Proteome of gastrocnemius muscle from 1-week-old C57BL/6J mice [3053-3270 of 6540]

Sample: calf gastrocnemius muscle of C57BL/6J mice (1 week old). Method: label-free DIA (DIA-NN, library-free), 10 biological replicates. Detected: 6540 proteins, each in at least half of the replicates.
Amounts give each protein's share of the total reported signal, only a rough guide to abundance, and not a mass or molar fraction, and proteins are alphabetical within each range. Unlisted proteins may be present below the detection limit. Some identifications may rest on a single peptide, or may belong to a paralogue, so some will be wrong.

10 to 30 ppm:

| Gene | Accession | Description |
| --- | --- | --- |
| Aak1 | Q3UHJ0 | AP2-associated protein kinase 1 |
| Abcd3 | P55096 | ATP-binding cassette sub-family D member 3 |
| Acbd3 | Q8BMP6 | Golgi resident protein GCP60 |
| Ace | P09470 | Angiotensin-converting enzyme |
| Acsl3 | Q9CZW4 | Fatty acid CoA ligase Acsl3 |
| Adi1 | Q99JT9 | Acireductone dioxygenase |
| Ado | Q6PDY2 | 2-aminoethanethiol dioxygenase |
| Adprs | Q8CG72 | ADP-ribosylhydrolase ARH3 |
| Agfg1 | Q8K2K6 | Arf-GAP domain and FG repeat-containing protein 1 |
| Aldh18a1 | Q9Z110 | Delta-1-pyrroline-5-carboxylate synthase |
| Aldh3a2 | P47740 | Aldehyde dehydrogenase family 3 member A2 |
| Anapc2 | Q8BZQ7 | Anaphase-promoting complex subunit 2 |
| Ap1s1 | P61967 | AP-1 complex subunit sigma-1A |
| Ap3d1 | O54774 | AP-3 complex subunit delta-1 |
| App | P12023 | Amyloid-beta precursor protein |
| Arap1 | Q4LDD4 | Arf-GAP with Rho-GAP domain, ANK repeat and PH domain-containing protein 1 |
| Arl1 | P61211 | ADP-ribosylation factor-like protein 1 |
| Arl2 | Q9D0J4 | ADP-ribosylation factor-like protein 2 |
| Armc1 | Q9D7A8 | Armadillo repeat-containing protein 1 |
| Atp12a | Q9Z1W8 | Potassium-transporting ATPase alpha chain 2 |
| Atp6v1d | P57746 | V-type proton ATPase subunit D |
| Bag4 | Q8CI61 | BAG family molecular chaperone regulator 4 |
| Bcas1 | Q80YN3 | Breast carcinoma-amplified sequence 1 homolog |
| Bccip | Q9CWI3 | BRCA2 and CDKN1A-interacting protein |
| C4b | P01029 | Complement C4-B |
| Cab39l | Q9DB16 | Calcium-binding protein 39-like |
| Cadm4 | Q8R464 | Cell adhesion molecule 4 |
| Carnmt1 | Q80UY1 | Carnosine N-methyltransferase |
| Cd38 | P56528 | ADP-ribosyl cyclase/cyclic ADP-ribose hydrolase 1 |
| Cd47 | Q61735 | Leukocyte surface antigen CD47 |
| Cdc123 | Q8CII2 | Translation initiation factor eIF2 assembly protein |
| Cdk11b | P24788 | Cyclin-dependent kinase 11B |
| CEFIP | D3Z1D3 | Cardiac-enriched FHL2-interacting protein |
| Chordc1 | Q9D1P4 | Cysteine and histidine-rich domain-containing protein 1 |
| Ciao2b | Q9D187 | Cytosolic iron-sulfur assembly component 2B |
| Clic3 | Q9D7P7 | Chloride intracellular channel protein 3 |
| Clip2 | Q9Z0H8 | CAP-Gly domain-containing linker protein 2 |
| Cmas | Q99KK2 | N-acylneuraminate cytidylyltransferase |
| Cmc1 | Q9CPZ8 | COX assembly mitochondrial protein homolog |
| Cnih4 | Q9CX13 | Protein cornichon homolog 4 |
| Coro7 | Q9D2V7 | Coronin-7 |
| Cpa3 | P15089 | Mast cell carboxypeptidase A |
| Crym | O54983 | Ketimine reductase mu-crystallin |
| Csk | P41241 | Tyrosine-protein kinase CSK |
| Cstdc5 | Q497J0 | Cystatin domain-containing 5 |
| Cyp20a1 | Q8BKE6 | Cytochrome P450 20A1 |
| D17h6s53e | Q9Z1R4 | Uncharacterized protein C6orf47 homolog |
| Dab2ip | Q3UHC7 | Disabled homolog 2-interacting protein |
| Dbt | P53395 | Lipoamide acyltransferase component of branched-chain alpha-keto acid dehydrogenase complex, mitochondrial |
| Ddx23 | D3Z0M9 | RNA helicase |
| Dhodh | O35435 | Dihydroorotate dehydrogenase (quinone), mitochondrial |
| Dkc1 | Q9ESX5 | H/ACA ribonucleoprotein complex subunit DKC1 |
| Dnajb12 | Q9QYI4 | DnaJ homolog subfamily B member 12 |
| Dnajc1 | Q61712 | DnaJ homolog subfamily C member 1 |
| Dnajc24 | Q91ZF0 | DnaJ homolog subfamily C member 24 |
| Dock7 | Q8R1A4 | Dedicator of cytokinesis protein 7 |
| Dtymk | P97930 | Thymidylate kinase |
| Dusp29 | Q8BK84 | Dual specificity phosphatase 29 |
| E0CYV9 | E0CYV9 | Uncharacterized protein C4orf54 homolog |
| Ecm1 | Q61508 | Extracellular matrix protein 1 |
| Elp1 | Q7TT37 | Elongator complex protein 1 |
| Eml4 | Q3UMY5 | Echinoderm microtubule-associated protein-like 4 |
| Endod1 | Q8C522 | Endonuclease domain-containing 1 protein |
| Eng | Q63961 | Endoglin |
| Ephx2 | P34914 | Bifunctional epoxide hydrolase 2 |
| Exosc6 | Q8BTW3 | Exosome complex component MTR3 |
| Faf1 | P54731 | FAS-associated factor 1 |
| Faf2 | Q3TDN2 | FAS-associated factor 2 |
| Fahd1 | Q8R0F8 | Oxaloacetate tautomerase FAHD1, mitochondrial |
| Fam107b | Q3TGF2 | Protein FAM107B |
| Fam98c | E9PYD1 | Family with sequence similarity 98, member C |
| Fgf1 | P61148 | Fibroblast growth factor 1 |
| Filip1 | Q9CS72 | Filamin-A-interacting protein 1 |
| Fkbp8 | O35465 | Peptidyl-prolyl cis-trans isomerase FKBP8 |
| Fryl | F8VQ05 | FRY-like transcription coactivator |
| Gatad2b | Q8VHR5 | Transcriptional repressor p66-beta |
| Gba1 | P17439 | Lysosomal acid glucosylceramidase |
| Get4 | Q9D1H7 | Golgi to ER traffic protein 4 homolog |
| Gfm1 | Q8K0D5 | Elongation factor G, mitochondrial |
| Gfm2 | Q8R2Q4 | Ribosome-releasing factor 2, mitochondrial |
| Gja3 | Q64448 | Gap junction alpha-3 protein |
| Gls | D3Z7P3 | Glutaminase kidney isoform, mitochondrial |
| Glyr1 | Q922P9 | Cytokine-like nuclear factor N-PAC |
| Gpc6 | Q9R087 | Glypican-6 |
| Gtf2a1 | Q99PM3 | Transcription initiation factor IIA subunit 1 |
| Gtf3c1 | Q8K284 | General transcription factor 3C polypeptide 1 |
| Guf1 | Q8C3X4 | Translation factor Guf1, mitochondrial |
| Gusb | P12265 | Beta-glucuronidase |
| Gvin1 | Q80SU7 | Interferon-induced very large GTPase 1 |
| Hapln1 | Q9QUP5 | Hyaluronan and proteoglycan link protein 1 |
| Hebp1 | Q9R257 | Heme-binding protein 1 |
| Hikeshi | Q9DD02 | Protein Hikeshi |
| Hsd17b11 | Q9EQ06 | Estradiol 17-beta-dehydrogenase 11 |
| Htt | P42859 | Huntingtin |
| Ifi204 | P0DOV2 | Interferon-activable protein 204 |
| Ifi35 | Q9D8C4 | Interferon-induced 35 kDa protein homolog |
| Ighv7-3 | A0A075B5R2 | Immunoglobulin heavy variable 7-3 |
| Ina | P46660 | Alpha-internexin |
| Ints3 | Q7TPD0 | Integrator complex subunit 3 |
| Isy1 | Q69ZQ2 | Pre-mRNA-splicing factor ISY1 homolog |
| Itpr3 | P70227 | Inositol 1,4,5-trisphosphate-gated calcium channel ITPR3 |
| Kct2 | Q8K201 | Keratinocyte-associated transmembrane protein 2 |
| Kif2a | P28740 | Kinesin-like protein KIF2A |
| L2hgdh | Q91YP0 | L-2-hydroxyglutarate dehydrogenase, mitochondrial |
| Lama5 | Q61001 | Laminin subunit alpha-5 |
| Lias | Q99M04 | Lipoyl synthase, mitochondrial |
| Lpar1 | P61793 | Lysophosphatidic acid receptor 1 |
| Lrrn4cl | Q3TYX2 | LRRN4 C-terminal-like protein |
| Maip1 | Q8BHE8 | m-AAA protease-interacting protein 1, mitochondrial |
| Man2a1 | P27046 | Alpha-mannosidase 2 |
| Map1s | Q8C052 | Microtubule-associated protein 1S |
| Matn2 | O08746 | Matrilin-2 |
| Mfap1a/Mfap1b | C0HKD8 | Microfibrillar-associated protein 1A |
| Micall2 | Q3TN34 | MICAL-like protein 2 |
| Mmab | Q9D273 | Corrinoid adenosyltransferase MMAB |
| Mme | Q61391 | Neprilysin |
| Mprip | P97434 | Myosin phosphatase Rho-interacting protein |
| Mrpl14 | Q9D1I6 | Large ribosomal subunit protein uL14m |
| Mrpl18 | Q9CQL5 | Large ribosomal subunit protein uL18m |
| Mrpl19 | Q9D338 | Large ribosomal subunit protein bL19m |
| Mrpl22 | Q8BU88 | Large ribosomal subunit protein uL22m |
| Mrpl4 | Q9DCU6 | Large ribosomal subunit protein uL4m |
| Mrps15 | Q9DC71 | Small ribosomal subunit protein uS15m |
| Mrps18c | Q8R2L5 | Small ribosomal subunit protein bS18m |
| Mrps24 | Q9CQV5 | Small ribosomal subunit protein uS3m |
| Msra | Q9D6Y7 | Mitochondrial peptide methionine sulfoxide reductase |
| Mtus1 | Q5HZI1 | Microtubule-associated tumor suppressor 1 homolog |
| Mxra8 | Q9DBV4 | Matrix remodeling-associated protein 8 |
| Myorg | Q69ZQ1 | Myogenesis-regulating glycosidase |
| Naa10 | Q9QY36 | N-alpha-acetyltransferase 10 |
| Naalad2 | Q9CZR2 | N-acetylated-alpha-linked acidic dipeptidase 2 |
| Nck2 | O55033 | Cytoplasmic protein NCK2 |
| Ngly1 | Q9JI78 | Peptide-N(4)-(N-acetyl-beta-glucosaminyl)asparagine amidase |
| Nhlrc2 | Q8BZW8 | NHL repeat-containing protein 2 |
| Nit1 | Q8VDK1 | Deaminated glutathione amidase |
| Nras | P08556 | GTPase NRas |
| Nrm | Q8VC65 | Nurim |
| Nsdhl | Q9R1J0 | Sterol-4-alpha-carboxylate 3-dehydrogenase, decarboxylating |
| Nup214 | Q80U93 | Nuclear pore complex protein Nup214 |
| Nup50 | Q9JIH2 | Nuclear pore complex protein Nup50 |
| Opa3 | Q505D7 | Optic atrophy 3 protein homolog |
| Paf1 | Q8K2T8 | RNA polymerase II-associated factor 1 homolog |
| Pdcl | Q9DBX2 | Phosducin-like protein |
| Pdia5 | Q921X9 | Protein disulfide-isomerase A5 |
| Pdk1 | Q8BFP9 | [Pyruvate dehydrogenase (acetyl-transferring)] kinase isozyme 1, mitochondrial |
| Pdk4 | O70571 | [Pyruvate dehydrogenase (acetyl-transferring)] kinase isozyme 4, mitochondrial |
| Pdxp | P60487 | Chronophin |
| Pgam5 | Q8BX10 | Serine/threonine-protein phosphatase PGAM5, mitochondrial |
| Pgm3 | Q9CYR6 | Phosphoacetylglucosamine mutase |
| Phox2b | O35690 | Paired mesoderm homeobox protein 2B |
| Pi16 | Q9ET66 | Peptidase inhibitor 16 |
| Pkn1 | P70268 | Serine/threonine-protein kinase N1 |
| Plcd1 | Q8R3B1 | 1-phosphatidylinositol 4,5-bisphosphate phosphodiesterase delta-1 |
| Pld3 | O35405 | 5'-3' exonuclease PLD3 |
| Pnpo | Q91XF0 | Pyridoxine-5'-phosphate oxidase |
| Polr2j | O08740 | DNA-directed RNA polymerase II subunit RPB11 |
| Polr3f | Q921X6 | DNA-directed RNA polymerase III subunit RPC6 |
| Ppp1r11 | Q8K1L5 | E3 ubiquitin-protein ligase PPP1R11 |
| Prkag1 | O54950 | 5'-AMP-activated protein kinase subunit gamma-1 |
| Prkag3 | Q8BGM7 | 5'-AMP-activated protein kinase subunit gamma-3 |
| Prkcq | Q02111 | Protein kinase C theta type |
| Prnp | P04925 | Major prion protein |
| Prpf3 | Q922U1 | U4/U6 small nuclear ribonucleoprotein Prp3 |
| Psme3ip1 | Q91WE2 | PSME3-interacting protein |
| Rabggta | Q9JHK4 | Geranylgeranyl transferase type-2 subunit alpha |
| Ranbp2 | Q9ERU9 | E3 SUMO-protein ligase RanBP2 |
| Rasef | Q5RI75 | Ras and EF-hand domain-containing protein homolog |
| Rbm17 | Q8JZX4 | Splicing factor 45 |
| Rbm4 | Q8C7Q4 | RNA-binding protein 4 |
| Rbpms | Q9WVB0 | RNA-binding protein with multiple splicing |
| Rilpl1 | Q9JJC6 | RILP-like protein 1 |
| Rnf181 | Q9CY62 | E3 ubiquitin-protein ligase RNF181 |
| Rpa1 | Q8VEE4 | Replication protein A 70 kDa DNA-binding subunit |
| Rraga | Q80X95 | Ras-related GTP-binding protein A |
| Scarb1 | Q61009 | Scavenger receptor class B member 1 |
| Sec24b | Q80ZX0 | Sec24-related gene family, member B (S. cerevisiae) |
| Serpina3m | Q03734 | Serine protease inhibitor A3M |
| Sh3bp1 | P55194 | SH3 domain-binding protein 1 |
| Sik3 | Q6P4S6 | Serine/threonine-protein kinase SIK3 |
| Sirpa | P97797 | Tyrosine-protein phosphatase non-receptor type substrate 1 |
| Slc25a31 | Q3V132 | ADP/ATP translocase 4 |
| Slc41a3 | Q921R8 | Solute carrier family 41 member 3 |
| Smndc1 | Q8BGT7 | Survival of motor neuron-related-splicing factor 30 |
| Snrpb2 | Q9CQI7 | U2 small nuclear ribonucleoprotein B'' |
| Snx9 | Q91VH2 | Sorting nexin-9 |
| Ssr3 | Q9DCF9 | Translocon-associated protein subunit gamma |
| Stab1 | Q8R4Y4 | Stabilin-1 |
| Stk4 | Q9JI11 | Serine/threonine-protein kinase 4 |
| Sumf2 | Q8BPG6 | Inactive C-alpha-formylglycine-generating enzyme 2 |
| Szrd1 | Q6NXN1 | SUZ RNA-binding domain-containing |
| Tbcel | Q8C5W3 | Tubulin-specific chaperone cofactor E-like protein |
| Thoc2 | B1AZI6 | THO complex subunit 2 |
| Tmed3 | Q78IS1 | Transmembrane emp24 domain-containing protein 3 |
| Tmem161a | Q8VCA6 | Transmembrane protein 161A |
| Tmem258 | P61166 | Dolichyl-diphosphooligosaccharide--protein glycosyltransferase subunit TMEM258 |
| Tmprss7 | Q8BIK6 | Transmembrane protease serine 7 |
| Tmx2 | Q9D710 | Thioredoxin-related transmembrane protein 2 |
| Tnpo2 | Q99LG2 | Transportin-2 |
| Tollip | Q9QZ06 | Toll-interacting protein |
| Tpd52l1 | O54818 | Tumor protein D53 |
| Trappc4 | Q9ES56 | Trafficking protein particle complex subunit 4 |
| Trim25 | Q61510 | E3 ubiquitin/ISG15 ligase TRIM25 |
| Trnt1 | Q8K1J6 | CCA tRNA nucleotidyltransferase 1, mitochondrial |
| Tsnax | Q9QZE7 | Translin-associated protein X |
| Tspan3 | Q9QY33 | Tetraspanin-3 |
| Tspan9 | Q8BJU2 | Tetraspanin-9 |
| Uba6 | Q8C7R4 | Ubiquitin-like modifier-activating enzyme 6 |
| Ube2f | Q9CY34 | NEDD8-conjugating enzyme UBE2F |
| Ufl1 | Q8CCJ3 | E3 UFM1-protein ligase 1 |
| Use1 | Q9CQ56 | Vesicle transport protein USE1 |
| Usp13 | Q5BKP2 | Ubiquitin carboxyl-terminal hydrolase 13 |
| Usp24 | B1AY13 | Ubiquitin carboxyl-terminal hydrolase 24 |
| Vkorc1l1 | Q6TEK5 | Vitamin K epoxide reductase complex subunit 1-like protein 1 |
| Vmn2r86 | G5E8Y4 | Vomeronasal 2, receptor 86 |
| Washc1 | Q8VDD8 | WASH complex subunit 1 |
| Wfs1 | P56695 | Wolframin |
| Wls | Q6DID7 | Protein wntless homolog |
| Zim1 | Q8C393 | Zinc finger, imprinted 1 |